**A0A287A3T6, Ig-like domain-containing protein in Sus scrofa**

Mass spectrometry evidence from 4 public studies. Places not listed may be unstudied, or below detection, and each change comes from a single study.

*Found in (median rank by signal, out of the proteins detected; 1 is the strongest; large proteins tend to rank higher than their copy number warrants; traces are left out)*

blood serum [rank 67 of 320 (1 study)]
distal colon [rank 540 of 3200 (1 study)]
duodenum [rank 600 of 3500 (1 study)]
stomach pylorus [rank 590 of 3000 (1 study)]
jejunum [rank 690 of 3500 (1 study)]
breast [rank 550 of 2200 (1 study)]
cecum [rank 770 of 3500 (1 study)]
stomach fundus [rank 690 of 2400 (1 study)]
proximal colon [rank 840 of 3500 (1 study)]
ileum [rank 1800 of 3300 (1 study)]

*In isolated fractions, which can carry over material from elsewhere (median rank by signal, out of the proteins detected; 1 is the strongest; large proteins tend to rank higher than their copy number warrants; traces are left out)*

blood plasma, depleted of abundant proteins [rank 34 of 1100 (1 study)]